**At3g02730, Thioredoxin F1, chloroplastic in Arabidopsis thaliana**

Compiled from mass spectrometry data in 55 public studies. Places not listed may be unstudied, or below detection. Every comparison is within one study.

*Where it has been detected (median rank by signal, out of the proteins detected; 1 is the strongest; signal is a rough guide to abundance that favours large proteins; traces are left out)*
- leaf	rank 390 of 2600 (13 studies, middle half 300 to 600)
- rosette	rank 500 of 2500 (5 studies, 130 to 750)
- shoot	rank 740 of 3700 (5 studies, 230 to 1800)
- whole plant	rank 1000 of 4600 (5 studies, 290 to 1800)
- seedling	rank 1000 of 4100 (18 studies, middle half 650 to 1400)
- dry seed	rank 830 of 2800 (1 study)
- seed	rank 1500 of 7800 (1 study)
- seedling (Arabidopsis thaliana with Actinacidiphila cocklensis)	rank 910 of 2400 (1 study)
- seedling (Arabidopsis thaliana with Actinacidiphila bryophytorum)	rank 1000 of 2400 (1 study)
- leaf epidermis (Arabidopsis thaliana with Fusarium graminearum)	rank 1300 of 3600 (1 study)
- leaf epidermis	rank 1500 of 3700 (1 study)

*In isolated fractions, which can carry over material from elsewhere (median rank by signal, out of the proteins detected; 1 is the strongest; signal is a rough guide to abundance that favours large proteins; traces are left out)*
- rosette, apoplast	rank 120 of 820 (1 study)
- leaf apoplast, apoplastic fluid	rank 210 of 1400 (2 studies, 120 to 300)
- leaf apoplast, apoplastic fluid (Arabidopsis thaliana with Albugo laibachii)	rank 370 of 2000 (1 study)
- leaf apoplast, apoplastic fluid (Arabidopsis thaliana with Albugo candida)	rank 460 of 2000 (1 study)
- seed, monosomes	rank 960 of 6300 (1 study)
- leaf, membranes	rank 630 of 2600 (1 study)

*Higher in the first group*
- seeds of Arabidopsis thaliana Col-0 | 72 h vs 48 h after imbibition | 7-fold (n=3)
- whole seedlings of Arabidopsis thaliana Col-0 grown 3 days in the dark | 12 h white light vs 0 h (etiolated) | 1.6-fold (n=3)
- whole seedlings of Arabidopsis thaliana Col-0 grown 3 days in the dark | 24 h white light vs 0 h (etiolated) | 3.7-fold (n=3)
- whole seedlings of Arabidopsis thaliana Col-0 grown 3 days in the dark | 48 h white light vs 0 h (etiolated) | 5.9-fold (n=3)
- whole seedlings of Arabidopsis thaliana Col-0 grown 3 days in the dark | 72 h white light vs 0 h (etiolated) | 7.3-fold (n=3)
- whole seedlings of Arabidopsis thaliana Col-0 grown 3 days in the dark | 96 h white light vs 0 h (etiolated) | 7-fold (n=3)

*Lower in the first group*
- leaves of mature rosette of Arabidopsis thaliana | ciaf1-1 mutant vs wild type Col-0 | 1.4-fold (n=2)
- rosette leaves of hydroponically grown Arabidopsis thaliana Col-0 plants | iron deficiency vs control | 1.5-fold (n=4)
- rosette leaves of hydroponically grown Arabidopsis thaliana Col-0 plants | simultaneous copper and iron deficiency vs control | 1.6-fold (n=4)
- leaves of 28-day-old Arabidopsis thaliana plants | pNHP1 line vs wild type | 1.6-fold (n=3)
- leaves of 28-day-old Arabidopsis thaliana plants | pNHP2 line vs wild type | 1.6-fold (n=3)
- apoplastic cell wall-associated proteins extracted with CaCl2 from rosettes of Arabidopsis thaliana accession Col-0 | cold acclimation vs non-acclimated | 1.6-fold (n=4)
- seedlings of Arabidopsis thaliana Col-0 | gun1-101 clpc1 double mutant (20 days) vs wild type (11 days) | 2.4-fold (n=3)
- 6-day-old Arabidopsis thaliana Col-0 seedlings | lincomycin vs untreated, in Col-0 | 22-fold (n=3)
- 6-day-old Arabidopsis thaliana gun1-102 mutant seedlings | lincomycin vs untreated, in gun1-102 mutant | 32-fold (n=3)
- whole Arabidopsis thaliana plants | var1-1 mutant vs wild type, under cold stress at 12 °C | 2-fold (n=3)
- shoots of 14-day-old Arabidopsis thaliana seedlings grown on MS Gelzan plates | proUBQ10::sfGFP-MfnG (OMY-producing) vs wild type | 2.4-fold (n=3)
- Arabidopsis thaliana Col-0 plants | nitrogen starvation vs control with nitrogen | 1.9-fold (n=4)
- Arabidopsis thaliana plants | carbon starvation vs control with carbon, in atg5 knockout | 1.9-fold (n=4)
- Arabidopsis thaliana plants | nitrogen starvation vs control with nitrogen, in atg5 knockout | 2.7-fold (n=4)
- Arabidopsis thaliana plants | carbon starvation vs control with carbon, in atg7 knockout | 1.9-fold (n=4); this study has 3 more such comparisons